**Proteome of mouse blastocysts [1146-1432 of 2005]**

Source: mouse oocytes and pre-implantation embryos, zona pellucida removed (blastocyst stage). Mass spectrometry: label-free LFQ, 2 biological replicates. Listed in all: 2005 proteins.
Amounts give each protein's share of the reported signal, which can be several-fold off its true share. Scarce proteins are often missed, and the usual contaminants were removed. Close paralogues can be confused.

gene	protein_name	share (ppm)
Ide	Insulin-degrading enzyme	48
Npc2	NPC intracellular cholesterol transporter 2	48
Eed	Polycomb protein EED	48
Huwe1	E3 ubiquitin-protein ligase HUWE1	48
Prxl2a	Peroxiredoxin-like 2A	48
Gemin5	Gem-associated protein 5	48
Ezr	Ezrin	48
Wars1	Tryptophan--tRNA ligase, cytoplasmic	47
Pank2	Pantothenate kinase 2, mitochondrial	47
Lancl1	Glutathione S-transferase LANCL1	47
Sec23a	Protein transport protein Sec23A	47
Gaa	Lysosomal alpha-glucosidase	47
Nmt1	Glycylpeptide N-tetradecanoyltransferase 1	47
Rab10	Ras-related protein Rab-10	46
Stt3a	Dolichyl-diphosphooligosaccharide--protein glycosyltransferase subunit STT3A	46
Emc1	ER membrane protein complex subunit 1	46
Dnpep	Aspartyl aminopeptidase	46
Chd4	Chromodomain-helicase-DNA-binding protein 4	46
Vta1	Vacuolar protein sorting-associated protein VTA1 homolog	46
Eif2b1	Translation initiation factor eIF2B subunit alpha	46
Sf3b6	Splicing factor 3B subunit 6	46
Miox	Inositol oxygenase	46
Suclg1	Succinate--CoA ligase [ADP/GDP-forming] subunit alpha, mitochondrial	46
Bcl2l13	Bcl-2-like protein 13	45
Erp29	Endoplasmic reticulum resident protein 29	45
Mta3/Mta1	Metastasis-associated protein MTA3	45
Rras2	Ras-related protein R-Ras2	45
Nudcd2	NudC domain-containing protein 2	45
Timm50	Mitochondrial import inner membrane translocase subunit TIM50	45
Tlr13	Toll-like receptor 13	45
Prpf6	Pre-mRNA-processing factor 6	44
Ppp1cb	Serine/threonine-protein phosphatase PP1-beta catalytic subunit	44
Rab18	Ras-related protein Rab-18	44
Rab4a	Ras-related protein Rab-4A	44
Rpl22l1	Ribosomal protein eL22-like 1	44
Vamp8	Vesicle-associated membrane protein 8	44
Polr1c	DNA-directed RNA polymerases I and III subunit RPAC1	43
Impdh1	Inosine-5'-monophosphate dehydrogenase 1	43
Ncstn	Nicastrin	43
Tacc3	Transforming acidic coiled-coil-containing protein 3	43
Pmm2	Phosphomannomutase 2	42
Osbpl8	Oxysterol-binding protein-related protein 8	42
Brix1	Ribosome biogenesis protein BRX1 homolog	42
Bclaf1	Bcl-2-associated transcription factor 1	42
Ubtf	Nucleolar transcription factor 1	42
Rbm25	RNA-binding protein 25	42
Cpox	Oxygen-dependent coproporphyrinogen-III oxidase, mitochondrial	42
Pisd	Phosphatidylserine decarboxylase proenzyme, mitochondrial	42
Myadm	Myeloid-associated differentiation marker	42
Zc3h15	Zinc finger CCCH domain-containing protein 15	42
Baz1a	Bromodomain adjacent to zinc finger domain protein 1A	42
Ddx27	Probable ATP-dependent RNA helicase DDX27	41
Oat	Ornithine aminotransferase, mitochondrial	41
Krr1	KRR1 small subunit processome component homolog	41
Chmp4b	Charged multivesicular body protein 4b	41
M6pr	Cation-dependent mannose-6-phosphate receptor	41
Ilf3	Interleukin enhancer-binding factor 3	41
Dsp	Desmoplakin	41
Prkar1a	cAMP-dependent protein kinase type I-alpha regulatory subunit	41
Mms19	MMS19 nucleotide excision repair protein homolog	41
Dnajc8	DnaJ homolog subfamily C member 8	41
Arf5	ADP-ribosylation factor 5	41
Sec11a	Signal peptidase complex catalytic subunit SEC11A	41
Nudt4	Diphosphoinositol polyphosphate phosphohydrolase 2	41
Naa15	N-alpha-acetyltransferase 15, NatA auxiliary subunit	41
Kpna6	Importin subunit alpha-7	41
Yars1	Tyrosine--tRNA ligase, cytoplasmic	41
Ssr1	Translocon-associated protein subunit alpha	40
Las1l	Ribosomal biogenesis protein LAS1L	40
Ehd4	EH domain-containing protein 4	40
Ndufa12	NADH dehydrogenase [ubiquinone] 1 alpha subcomplex subunit 12	40
Nfs1	Cysteine desulfurase	40
Ola1	Obg-like ATPase 1	40
Hcfc1	Host cell factor 1	40
Rragc/Rragd	Ras-related GTP-binding protein C	40
Ugp2	UTP--glucose-1-phosphate uridylyltransferase	40
Arpc5l	Actin-related protein 2/3 complex subunit 5-like protein	39
Mphosph10	U3 small nucleolar ribonucleoprotein protein MPP10	39
Znf706	Zinc finger protein 706	39
Aimp2	Aminoacyl tRNA synthase complex-interacting multifunctional protein 2	39
Ndufs2	NADH dehydrogenase [ubiquinone] iron-sulfur protein 2, mitochondrial	39
Bpnt1	3'(2'),5'-bisphosphate nucleotidase 1	39
Rrm1	Ribonucleoside-diphosphate reductase large subunit	39
Dnajc2	DnaJ homolog subfamily C member 2	39
Clpp	ATP-dependent Clp protease proteolytic subunit, mitochondrial	38
Coro1b	Coronin-1B	38
Rnpep	Aminopeptidase B	38
Cdc37	Hsp90 co-chaperone Cdc37	38
Rpe	Ribulose-phosphate 3-epimerase	38
Usp10	Ubiquitin carboxyl-terminal hydrolase 10	38
Znf207	BUB3-interacting and GLEBS motif-containing protein ZNF207	38
Cpsf3	Cleavage and polyadenylation specificity factor subunit 3	38
Hpcal1	Hippocalcin-like protein 1	38
Kif11	Kinesin-like protein KIF11	38
Nxf1	Nuclear RNA export factor 1	38
Atp6v0a4	V-type proton ATPase 116 kDa subunit a 4	38
Nol9	Polynucleotide 5'-hydroxyl-kinase NOL9	38
Adpgk	ADP-dependent glucokinase	38
Tomm40	Mitochondrial import receptor subunit TOM40 homolog	37
Ik	Protein Red	37
Esyt1	Extended synaptotagmin-1	37
Coa7	Cytochrome c oxidase assembly factor 7	37
Fkbp2	Peptidyl-prolyl cis-trans isomerase FKBP2	37
Dnajc11	DnaJ homolog subfamily C member 11	37
Utp18	U3 small nucleolar RNA-associated protein 18 homolog	37
Lasp1	LIM and SH3 domain protein 1	37
Sms	Spermine synthase	37
Ubap2	Ubiquitin-associated protein 2	36
Ythdf2	YTH domain-containing family protein 2	36
Pld3	5'-3' exonuclease PLD3	36
Picalm	Phosphatidylinositol-binding clathrin assembly protein	36
Acaa1a	3-ketoacyl-CoA thiolase A, peroxisomal	36
Pdxp	Chronophin	36
Ttc39b	Tetratricopeptide repeat protein 39B	36
Snrpe	Small nuclear ribonucleoprotein E	36
Rrp1	Ribosomal RNA processing protein 1 homolog A	36
Hmgcs1	Hydroxymethylglutaryl-CoA synthase, cytoplasmic	35
Twf1	Twinfilin-1	35
Cdk5	Cyclin-dependent kinase 5	35
Atad3a	ATPase family AAA domain-containing protein 3A	35
Slc25a20	Mitochondrial carnitine/acylcarnitine carrier protein	35
Hpdl	4-hydroxyphenylpyruvate dioxygenase-like protein	35
Gcn1	Stalled ribosome sensor GCN1	35
Uqcr10	Cytochrome b-c1 complex subunit 9	35
Rpp30	Ribonuclease P protein subunit p30	35
Eif3j1/Eif3j2	Eukaryotic translation initiation factor 3 subunit J-A	34
Pmpcb	Mitochondrial-processing peptidase subunit beta	34
Pdzk1	Na(+)/H(+) exchange regulatory cofactor NHE-RF3	34
Ssbp1	Single-stranded DNA-binding protein, mitochondrial	34
Hnrnpll	Heterogeneous nuclear ribonucleoprotein L-like	34
Atad1	Outer mitochondrial transmembrane helix translocase	34
Kpna3	Importin subunit alpha-4	34
Nae1	NEDD8-activating enzyme E1 regulatory subunit	34
Anxa4	Annexin A4	33
Gnpnat1	Glucosamine 6-phosphate N-acetyltransferase	33
Snrnp40	U5 small nuclear ribonucleoprotein 40 kDa protein	33
Aspscr1	Tether containing UBX domain for GLUT4	33
Sh3bgrl3	SH3 domain-binding glutamic acid-rich-like protein 3	33
Mrpl23	Large ribosomal subunit protein uL23m	33
Eif4e	Eukaryotic translation initiation factor 4E	33
Nrdc	Nardilysin	33
Psmb7	Proteasome subunit beta type-7	33
Abcb6	ATP-binding cassette sub-family B member 6	33
Dppa2	Developmental pluripotency-associated protein 2	33
Pgp	Glycerol-3-phosphate phosphatase	33
Ndrg1	Protein NDRG1	33
Toe1	Target of EGR1 protein 1	33
Tyms	Thymidylate synthase	33
Nup133	Nuclear pore complex protein Nup133	33
Skic8	Superkiller complex protein 8	33
Dpm1	Dolichol-phosphate mannosyltransferase subunit 1	33
Pwp2	Periodic tryptophan protein 2 homolog	33
Pam16	Mitochondrial import inner membrane translocase subunit TIM16	32
Ttc9c	Tetratricopeptide repeat protein 9C	32
Smc4	Structural maintenance of chromosomes protein 4	32
Ezh2	Histone-lysine N-methyltransferase EZH2	32
Ap1m2	AP-1 complex subunit mu-2	32
Igf2bp3	Insulin-like growth factor 2 mRNA-binding protein 3	32
Efhd2/Efhd1	EF-hand domain-containing protein D2	32
Dmgdh	Dimethylglycine dehydrogenase, mitochondrial	32
Ubl4a	Ubiquitin-like protein 4A	32
Eif4e3	Eukaryotic translation initiation factor 4E type 3	32
Nfatc2ip	NFATC2-interacting protein	32
Scamp3	Secretory carrier-associated membrane protein 3	32
Bcap31	B-cell receptor-associated protein 31	32
Rab8a	Ras-related protein Rab-8A	32
Ndufb5	NADH dehydrogenase [ubiquinone] 1 beta subcomplex subunit 5, mitochondrial	32
Nomo1	BOS complex subunit NOMO1	32
Lsm1	U6 snRNA-associated Sm-like protein LSm1	32
Faah	Fatty-acid amide hydrolase 1	32
L2hgdh	L-2-hydroxyglutarate dehydrogenase, mitochondrial	32
Emc8	ER membrane protein complex subunit 8	32
Smpd1	Sphingomyelin phosphodiesterase	31
Lamtor2	Ragulator complex protein LAMTOR2	31
Tsr1	Pre-rRNA-processing protein TSR1 homolog	31
Srp68	Signal recognition particle subunit SRP68	31
Smarce1	SWI/SNF-related matrix-associated actin-dependent regulator of chromatin subfamily E member 1	31
Chordc1	Cysteine and histidine-rich domain-containing protein 1	31
Apool	MICOS complex subunit Mic27	31
Slc39a4	Zinc transporter ZIP4	31
Wdr12	Ribosome biogenesis protein WDR12	31
Polr2a	DNA-directed RNA polymerase II subunit RPB1	31
Tra2a	Transformer-2 protein homolog alpha	31
Kif2a	Kinesin-like protein KIF2A	31
Suclg2	Succinate--CoA ligase [GDP-forming] subunit beta, mitochondrial	31
Slc25a11	Mitochondrial 2-oxoglutarate/malate carrier protein	31
Rcl1	RNA 3'-terminal phosphate cyclase-like protein	31
Glod4	Glyoxalase domain-containing protein 4	31
Trmt112	Multifunctional methyltransferase subunit TRM112-like protein	31
Nifk	MKI67 FHA domain-interacting nucleolar phosphoprotein	31
Ppp2r2a	Serine/threonine-protein phosphatase 2A 55 kDa regulatory subunit B alpha isoform	31
Rbpms2	RNA-binding protein with multiple splicing 2	31
Gsto1	Glutathione S-transferase omega-1	31
Imp4	U3 small nucleolar ribonucleoprotein protein IMP4	30
Ccdc43	Coiled-coil domain-containing protein 43	30
Oxct1	Succinyl-CoA:3-ketoacid coenzyme A transferase 1, mitochondrial	30
Armc1	Armadillo repeat-containing protein 1	30
Folr1	Folate receptor alpha	30
Thoc2	THO complex subunit 2	30
Itpa	Inosine triphosphate pyrophosphatase	30
Gnai2	Guanine nucleotide-binding protein G(i) subunit alpha-2	30
Sgta	Small glutamine-rich tetratricopeptide repeat-containing protein alpha	29
Nup98	Nuclear pore complex protein Nup98-Nup96	29
Erp44	Endoplasmic reticulum resident protein 44	29
Pla2g15	Lysosomal phospholipase A and acyltransferase	29
Tcl1a	T-cell leukemia/lymphoma protein 1A	29
Cth	Cystathionine gamma-lyase	29
Atp5mg	ATP synthase F(0) complex subunit g, mitochondrial	29
Dnajb1	DnaJ homolog subfamily B member 1	29
Cstf3	Cleavage stimulation factor subunit 3	29
Surf4	Surfeit locus protein 4	29
Ciao2b	Cytosolic iron-sulfur assembly component 2B	29
Fam3c	Protein FAM3C	28
Mrps7	Small ribosomal subunit protein uS7m	28
Pank3	Pantothenate kinase 3	28
Erlin2/Erlin1	Erlin-2	28
Acot8	Acyl-coenzyme A thioesterase 8	28
Exosc9	Exosome complex component RRP45	28
Eif1b	Eukaryotic translation initiation factor 1b	28
Cebpz	CCAAT/enhancer-binding protein zeta	28
Dcun1d1	DCN1-like protein 1	28
Cpsf1	Cleavage and polyadenylation specificity factor subunit 1	28
Rfc3	Replication factor C subunit 3	28
Utp4	U3 small nucleolar RNA-associated protein 4 homolog	28
U2surp	U2 snRNP-associated SURP motif-containing protein	28
Ubr4	E3 ubiquitin-protein ligase UBR4	28
Dis3	Exosome complex exonuclease RRP44	28
Ppfibp2	Liprin-beta-2	28
Aaas	Aladin	28
Actr1a/Actr1b	Alpha-centractin	27
F11r	Junctional adhesion molecule A	27
Tbl3	Transducin beta-like protein 3	27
Utp6	U3 small nucleolar RNA-associated protein 6 homolog	27
Ndufa10	NADH dehydrogenase [ubiquinone] 1 alpha subcomplex subunit 10, mitochondrial	27
Uchl5	Ubiquitin carboxyl-terminal hydrolase isozyme L5	27
Atg16l1	Autophagy-related protein 16-1	27
Cfdp1	Craniofacial development protein 1	27
Rbm19	Probable RNA-binding protein 19	27
Pmm1	Phosphomannomutase 1	27
Stard10	START domain-containing protein 10	27
Lactb	Serine beta-lactamase-like protein LACTB, mitochondrial	27
Nol6	Nucleolar protein 6	27
Utp3	Something about silencing protein 10	27
Txndc12	Thioredoxin domain-containing protein 12	27
Map2k4	Dual specificity mitogen-activated protein kinase kinase 4	27
Stat3	Signal transducer and activator of transcription 3	27
Snw1	SNW domain-containing protein 1	26
Stag2	Cohesin subunit SA-2	26
Bcl2l14	Apoptosis facilitator Bcl-2-like protein 14	26
Cpne3	Copine-3	26
Atp5if1	ATPase inhibitor, mitochondrial	26
Csnk2a2	Casein kinase II subunit alpha'	26
Pds5a	Sister chromatid cohesion protein PDS5 homolog A	26
Naa16	N-alpha-acetyltransferase 16, NatA auxiliary subunit	26
Stam2	Signal transducing adapter molecule 2	26
Rprd1b	Regulation of nuclear pre-mRNA domain-containing protein 1B	26
Bnip3	BCL2/adenovirus E1B 19 kDa protein-interacting protein 3	26
Satb1/Satb2	DNA-binding protein SATB1	26
Lsm4	U6 snRNA-associated Sm-like protein LSm4	26
Atl2	Atlastin-2	26
Exosc8	Exosome complex component RRP43	26
Ppan	Suppressor of SWI4 1 homolog	26
Utp14a	U3 small nucleolar RNA-associated protein 14 homolog A	26
Hip1	Huntingtin-interacting protein 1	26
Pik3r1	Phosphatidylinositol 3-kinase regulatory subunit alpha	25
Ist1	IST1 homolog	25
Igbp1	Immunoglobulin-binding protein 1	25
Hgs	Hepatocyte growth factor-regulated tyrosine kinase substrate	25
Cbx1	Chromobox protein homolog 1	25
Acsl4	Long-chain-fatty-acid--CoA ligase 4	25
Btf3	Transcription factor BTF3	25
Supt6h	Transcription elongation factor SPT6	25
Kifc1	Kinesin-like protein KIFC1	25
Gbe1	1,4-alpha-glucan-branching enzyme	25
Ndufb10	NADH dehydrogenase [ubiquinone] 1 beta subcomplex subunit 10	25
Copg2	Coatomer subunit gamma-2	25
Ddi2	Protein DDI1 homolog 2	25
Tpm4	Tropomyosin alpha-4 chain	25
Dnaaf5	Dynein axonemal assembly factor 5	25
Stx8	Syntaxin-8	25
Crocc	Rootletin	25
Pfdn6	Prefoldin subunit 6	25
Trip13	Pachytene checkpoint protein 2 homolog	25
Mrpl22	Large ribosomal subunit protein uL22m	24
Grwd1	Glutamate-rich WD repeat-containing protein 1	24
Elmod2	ELMO domain-containing protein 2	24
Dcps	m7GpppX diphosphatase	24